Title: Drosophila melanogaster Prohibitin (l(2)03709)

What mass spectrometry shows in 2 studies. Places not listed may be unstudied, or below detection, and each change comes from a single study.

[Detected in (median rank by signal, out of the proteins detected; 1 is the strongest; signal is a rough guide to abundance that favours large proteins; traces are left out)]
* whole body | no. 310 of 3100 (1 study)
* female reproductive tract | no. 240 of 1700 (1 study)
* male accessory gland | no. 240 of 1500 (1 study)